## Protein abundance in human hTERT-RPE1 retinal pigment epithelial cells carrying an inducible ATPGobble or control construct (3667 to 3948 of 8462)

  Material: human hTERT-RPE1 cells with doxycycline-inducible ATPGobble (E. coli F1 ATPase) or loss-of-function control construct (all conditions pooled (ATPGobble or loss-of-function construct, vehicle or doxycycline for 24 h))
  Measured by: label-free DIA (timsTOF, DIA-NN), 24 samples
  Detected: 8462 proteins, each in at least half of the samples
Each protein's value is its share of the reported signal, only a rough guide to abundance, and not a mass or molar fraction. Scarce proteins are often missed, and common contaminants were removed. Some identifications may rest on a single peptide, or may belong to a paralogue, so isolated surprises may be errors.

Gene	Description	Amount (ppm)
FYN	Tyrosine-protein kinase Fyn	28
BMP2K	BMP-2-inducible protein kinase	28
AGPAT1	1-acyl-sn-glycerol-3-phosphate acyltransferase alpha	28
NUP210	Nuclear pore membrane glycoprotein 210	28
SLC39A10	Zinc transporter ZIP10	28
GTF2H2	General transcription factor IIH subunit 2	28
DNAJB2	DnaJ homolog subfamily B member 2	28
TRAPPC5	Trafficking protein particle complex subunit 5	28
ARHGAP21	Rho GTPase-activating protein 21	28
TAOK3	Serine/threonine-protein kinase TAO3	28
ATAD1	Outer mitochondrial transmembrane helix translocase	28
ARHGEF28	Rho guanine nucleotide exchange factor 28	28
EIF4EBP1	Eukaryotic translation initiation factor 4E-binding protein 1	28
TCEAL4	Transcription elongation factor A protein-like 4	28
ARFIP2	Arfaptin-2	28
SMC5	Structural maintenance of chromosomes protein 5	28
FKBP14	Peptidyl-prolyl cis-trans isomerase FKBP14	28
TMTC3	Protein O-mannosyl-transferase TMTC3	28
RLIG1	RNA ligase 1	28
CUSTOS	Protein CUSTOS	28
SERPINF1	Pigment epithelium-derived factor	28
NXN	Nucleoredoxin	28
MRPL47	Large ribosomal subunit protein uL29m	28
SCLT1	Sodium channel and clathrin linker 1	28
APIP	Methylthioribulose-1-phosphate dehydratase	28
INPP5K	Inositol polyphosphate 5-phosphatase K	28
PIP5K1A	Phosphatidylinositol 4-phosphate 5-kinase type-1 alpha	28
ANKZF1	tRNA endonuclease ANKZF1	28
EGLN1	Egl nine homolog 1	28
ZMYM4	Zinc finger MYM-type protein 4	28
CD55	Complement decay-accelerating factor	28
HDAC5	Histone deacetylase 5	28
RUFY2	RUN and FYVE domain-containing protein 2	28
MICOS13	MICOS complex subunit MIC13	28
SYNE3	Nesprin-3	28
LEO1	RNA polymerase-associated protein LEO1	28
ETNK1	Ethanolamine kinase 1	28
CUEDC2	CUE domain-containing protein 2	28
EHD3	EH domain-containing protein 3	28
VPS18	Vacuolar protein sorting-associated protein 18 homolog	28
ATP13A1	Endoplasmic reticulum transmembrane helix translocase	28
RRP8	Ribosomal RNA-processing protein 8	28
TFCP2	Alpha-globin transcription factor CP2	28
OTUD7B	OTU domain-containing protein 7B	28
LATS1	Serine/threonine-protein kinase LATS1	28
RNF126	E3 ubiquitin-protein ligase RNF126	28
GINS4	DNA replication complex GINS protein SLD5	28
UBE2G2	Ubiquitin-conjugating enzyme E2 G2	28
CSNK1D	Casein kinase I isoform delta	28
DIDO1	Death-inducer obliterator 1	28
MMAB	Corrinoid adenosyltransferase MMAB	28
HELZ2	3'-5' exoribonuclease HELZ2	27
CEBPZ	CCAAT/enhancer-binding protein zeta	27
MED21	Mediator of RNA polymerase II transcription subunit 21	27
WTAP	Pre-mRNA-splicing regulator WTAP	27
BRI3BP	BRI3-binding protein	27
PPP2R5A	Serine/threonine-protein phosphatase 2A 56 kDa regulatory subunit alpha isoform	27
OSBPL6	Oxysterol-binding protein-related protein 6	27
PRKAR1B	cAMP-dependent protein kinase type I-beta regulatory subunit	27
GIT2	ARF GTPase-activating protein GIT2	27
ITGA6	Integrin alpha-6	27
CUX1	Homeobox protein cut-like 1	27
TMED8	Protein TMED8	27
ABHD12	Lysophosphatidylserine lipase ABHD12	27
SLC39A14	Metal cation symporter ZIP14	27
GSTZ1	Maleylacetoacetate isomerase	27
EDC3	Enhancer of mRNA-decapping protein 3	27
POLA1	DNA polymerase alpha catalytic subunit	27
BRAT1	Integrator complex assembly factor BRAT1	27
ASAP2	Arf-GAP with SH3 domain, ANK repeat and PH domain-containing protein 2	27
CLSTN1	Calsyntenin-1	27
TNIP1	TNFAIP3-interacting protein 1	27
BCL7C	B-cell CLL/lymphoma 7 protein family member C	27
GADD45GIP1	Large ribosomal subunit protein mL64	27
RAB9A	Ras-related protein Rab-9A	27
ALDH3A2	Aldehyde dehydrogenase family 3 member A2	27
METTL1	tRNA (guanine-N(7)-)-methyltransferase	27
PYCR2	Pyrroline-5-carboxylate reductase 2	27
PMF1	Polyamine-modulated factor 1	27
HSPA12A	Heat shock 70 kDa protein 12A	27
COA3	Cytochrome c oxidase assembly factor 3 homolog, mitochondrial	27
TRADD	Tumor necrosis factor receptor type 1-associated DEATH domain protein	27
NOMO2	BOS complex subunit NOMO2	27
RIDA	2-iminobutanoate/2-iminopropanoate deaminase	27
HSPA13	Heat shock 70 kDa protein 13	27
RETSAT	All-trans-retinol 13,14-reductase	27
APP	Amyloid-beta precursor protein	27
BAZ1B	Tyrosine-protein kinase BAZ1B	27
SMNDC1	Survival of motor neuron-related-splicing factor 30	27
KNSTRN	Small kinetochore-associated protein	27
FUT8	Alpha-(1,6)-fucosyltransferase	27
CDAN1	Codanin-1	27
EED	Polycomb protein EED	27
IFT27	Intraflagellar transport protein 27 homolog	27
TRAPPC6B	Trafficking protein particle complex subunit 6B	27
IER3IP1	Immediate early response 3-interacting protein 1	27
PUS7	Pseudouridylate synthase 7 homolog	27
INTS13	Integrator complex subunit 13	27
RARS2	Probable arginine--tRNA ligase, mitochondrial	27
CWC27	Spliceosome-associated protein CWC27 homolog	27
STX8	Syntaxin-8	27
EPB41L1	Band 4.1-like protein 1	27
PTP4A2	Protein tyrosine phosphatase type IVA 2	27
RBM7	RNA-binding protein 7	27
MKLN1	Muskelin	27
NMI	N-myc-interactor	27
NAA40	N-alpha-acetyltransferase 40	27
OCRL	Inositol polyphosphate 5-phosphatase OCRL	27
NAA20	N-alpha-acetyltransferase 20	27
NT5DC3	5'-nucleotidase domain-containing protein 3	27
PPP6R2	Serine/threonine-protein phosphatase 6 regulatory subunit 2	27
NT5C	5'(3')-deoxyribonucleotidase, cytosolic type	27
CDKN2C	Cyclin-dependent kinase 4 inhibitor C	27
GTF3C3	General transcription factor 3C polypeptide 3	27
ZDHHC13	Palmitoyltransferase ZDHHC13	27
RP2	Protein XRP2	27
CCNB1	G2/mitotic-specific cyclin-B1	27
TMEM245	Transmembrane protein 245	27
NOB1	RNA-binding protein NOB1	27
ACYP1	Acylphosphatase-1	27
SREK1	Splicing regulatory glutamine/lysine-rich protein 1	27
ZZEF1	Zinc finger ZZ-type and EF-hand domain-containing protein 1	27
LRCH3	DISP complex protein LRCH3	27
ATRX	Transcriptional regulator ATRX	27
MBD2	Methyl-CpG-binding domain protein 2	27
DNAJC11	DnaJ homolog subfamily C member 11	27
CPNE2	Copine-2	27
DIMT1	Dimethyladenosine transferase	27
DAB2IP	Disabled homolog 2-interacting protein	27
NOP14	Nucleolar protein 14	27
UGCG	Ceramide glucosyltransferase	27
LONP2	Lon protease homolog 2, peroxisomal	27
UCK1	Uridine-cytidine kinase 1	27
UQCRB	Cytochrome b-c1 complex subunit 7	27
MALT1	Mucosa-associated lymphoid tissue lymphoma translocation protein 1	27
PIBF1	Progesterone-induced-blocking factor 1	27
CEPT1	Choline/ethanolaminephosphotransferase 1	27
ATG5	Autophagy protein 5	27
RUNX1	Runt-related transcription factor 1	27
ARMH3	Armadillo-like helical domain-containing protein 3	27
PATL1	Protein PAT1 homolog 1	27
ZFP91	E3 ubiquitin-protein ligase ZFP91	27
LANCL2	LanC-like protein 2	27
MRPL46	Large ribosomal subunit protein mL46	27
MACROH2A2	Core histone macro-H2A.2	27
TMEM14C	Transmembrane protein 14C	27
NKIRAS1	NF-kappa-B inhibitor-interacting Ras-like protein 1	27
FNTB	Protein farnesyltransferase subunit beta	27
SHPK	Sedoheptulokinase	27
HIRIP3	HIRA-interacting protein 3	27
GPAA1	GPI-anchor transamidase component GPAA1	27
SDC2	Syndecan-2	27
MYL6B	Myosin light chain 6B	27
PAK1	Serine/threonine-protein kinase PAK 1	27
SUZ12	Polycomb protein SUZ12	27
PHLDB2	Pleckstrin homology-like domain family B member 2	26
FNDC3A	Fibronectin type-III domain-containing protein 3A	26
DICER1	Endoribonuclease Dicer	26
UBE2Q1	Ubiquitin-conjugating enzyme E2 Q1	26
ALDH4A1	Delta-1-pyrroline-5-carboxylate dehydrogenase, mitochondrial	26
CDK5RAP2	CDK5 regulatory subunit-associated protein 2	26
ZNG1B	Zinc-regulated GTPase metalloprotein activator 1B	26
SUMF1	Formylglycine-generating enzyme	26
PCLAF	PCNA-associated factor	26
MME	Neprilysin	26
OCIAD2	OCIA domain-containing protein 2	26
ARMCX3	Armadillo repeat-containing X-linked protein 3	26
STAMBPL1	AMSH-like protease	26
SERINC1	Serine incorporator 1	26
NECTIN2	Nectin-2	26
INTS14	Integrator complex subunit 14	26
NOP9	Nucleolar protein 9	26
MT-ATP6	ATP synthase F(0) complex subunit a	26
VMA22	Vacuolar ATPase assembly protein VMA22	26
CLIP2	CAP-Gly domain-containing linker protein 2	26
LTV1	Protein LTV1 homolog	26
MRRF	Ribosome-recycling factor, mitochondrial	26
LCLAT1	Lysocardiolipin acyltransferase 1	26
PCNT	Pericentrin	26
PDHX	Pyruvate dehydrogenase protein X component, mitochondrial	26
FRMD6	FERM domain-containing protein 6	26
CPS1	Carbamoyl-phosphate synthase [ammonia], mitochondrial	26
GRN	Progranulin	26
KIAA2013	Uncharacterized protein KIAA2013	26
DHCR7	7-dehydrocholesterol reductase	26
TTC9C	Tetratricopeptide repeat protein 9C	26
UBR3	E3 ubiquitin-protein ligase UBR3	26
IRF2BP1	Interferon regulatory factor 2-binding protein 1	26
RNF214	RING finger protein 214	26
CKAP2	Cytoskeleton-associated protein 2	26
PTDSS1	Phosphatidylserine synthase 1	26
CASP2	Caspase-2	26
CAAP1	Caspase activity and apoptosis inhibitor 1	26
GPN3	GPN-loop GTPase 3	26
MRPL22	Large ribosomal subunit protein uL22m	26
LPIN1	Phosphatidate phosphatase LPIN1	26
EEF2K	Eukaryotic elongation factor 2 kinase	26
LZTS2	Leucine zipper putative tumor suppressor 2	26
GPATCH4	G patch domain-containing protein 4	26
THOC1	THO complex subunit 1	26
PLEKHO2	Pleckstrin homology domain-containing family O member 2	26
MIPEP	Mitochondrial intermediate peptidase	26
RBM27	RNA-binding protein 27	26
SNRNP27	U4/U6.U5 small nuclear ribonucleoprotein 27 kDa protein	26
NSUN4	5-cytosine rRNA methyltransferase NSUN4	26
PIP5K1C	Phosphatidylinositol 4-phosphate 5-kinase type-1 gamma	26
SACS	Sacsin	26
HIF1AN	Hypoxia-inducible factor 1-alpha inhibitor	26
UQCRQ	Cytochrome b-c1 complex subunit 8	26
APOE	Apolipoprotein E	26
STIM1	Stromal interaction molecule 1	26
PEX16	Peroxisomal membrane protein PEX16	26
AP1G2	AP-1 complex subunit gamma-like 2	26
PLXNA1	Plexin-A1	26
TIMM8B	Mitochondrial import inner membrane translocase subunit Tim8 B	26
RAB4A	Ras-related protein Rab-4A	26
PTPRJ	Receptor-type tyrosine-protein phosphatase eta	26
TSPAN14	Tetraspanin-14	26
PPP2R3A	Serine/threonine-protein phosphatase 2A regulatory subunit B'' subunit alpha	26
AAMP	Angio-associated migratory cell protein	26
TSC2	Tuberin	26
APBB1IP	Amyloid beta A4 precursor protein-binding family B member 1-interacting protein	26
HDDC2	5'-deoxynucleotidase HDDC2	26
MRM3	rRNA methyltransferase 3, mitochondrial	26
DPF2	Zinc finger protein ubi-d4	26
INTS11	Integrator complex subunit 11	26
NDUFAF3	NADH dehydrogenase [ubiquinone] 1 alpha subcomplex assembly factor 3	26
HRAS	GTPase HRas	26
TRAF2	TNF receptor-associated factor 2	26
FKBP7	Peptidyl-prolyl cis-trans isomerase FKBP7	26
VPS52	Vacuolar protein sorting-associated protein 52 homolog	26
RMC1	Regulator of MON1-CCZ1 complex	26
RACGAP1	Rac GTPase-activating protein 1	25
POLR2M	DNA-directed RNA polymerase II subunit GRINL1A	25
FYCO1	FYVE and coiled-coil domain-containing protein 1	25
RCOR1	REST corepressor 1	25
RND3	Rho-related GTP-binding protein RhoE	25
SESTD1	SEC14 domain and spectrin repeat-containing protein 1	25
ISCU	Iron-sulfur cluster assembly enzyme ISCU	25
SLC25A13	Electrogenic aspartate/glutamate antiporter SLC25A13, mitochondrial	25
MCU	Calcium uniporter protein, mitochondrial	25
KANK1	KN motif and ankyrin repeat domain-containing protein 1	25
MRPL50	Large ribosomal subunit protein mL50	25
VPS33B	Vacuolar protein sorting-associated protein 33B	25
EEF1AKMT1	EEF1A lysine methyltransferase 1	25
NHSL3	NHS-like protein 3	25
TST	Thiosulfate sulfurtransferase	25
MED4	Mediator of RNA polymerase II transcription subunit 4	25
PDXP	Chronophin	25
CRNKL1	Crooked neck-like protein 1	25
MDP1	Magnesium-dependent phosphatase 1	25
APAF1	Apoptotic protease-activating factor 1	25
WDR48	WD repeat-containing protein 48	25
FBXO42	F-box only protein 42	25
UBE2D2	Ubiquitin-conjugating enzyme E2 D2	25
WDR4	tRNA (guanine-N(7)-)-methyltransferase non-catalytic subunit WDR4	25
MAPRE2	Microtubule-associated protein RP/EB family member 2	25
SIL1	Nucleotide exchange factor SIL1	25
CIT	Citron Rho-interacting kinase	25
COMMD7	COMM domain-containing protein 7	25
TLE5	TLE family member 5	25
SCRIB	Protein scribble homolog	25
DHRS1	Dehydrogenase/reductase SDR family member 1	25
NFASC	Neurofascin	25
NUDT16	U8 snoRNA-decapping enzyme	25
TERF2IP	Telomeric repeat-binding factor 2-interacting protein 1	25
SMYD5	Protein-lysine N-trimethyltransferase SMYD5	25
PDS5B	Sister chromatid cohesion protein PDS5 homolog B	25
KNTC1	Kinetochore-associated protein 1	25
ITPRID2	Protein ITPRID2	25
SETD2	Histone-lysine N-methyltransferase SETD2	25
SPHK1	Sphingosine kinase 1	25
TM9SF4	Transmembrane 9 superfamily member 4	25
CDC42BPA	Serine/threonine-protein kinase MRCK alpha	25
NOP53	Ribosome biogenesis protein NOP53	25
NSL1	Kinetochore-associated protein NSL1 homolog	25
MPHOSPH8	M-phase phosphoprotein 8	25
TMED5	Transmembrane emp24 domain-containing protein 5	25
REPS1	RalBP1-associated Eps domain-containing protein 1	25
GPD1L	Glycerol-3-phosphate dehydrogenase 1-like protein	25
MIEN1	Migration and invasion enhancer 1	25
XRCC4	DNA repair protein XRCC4	25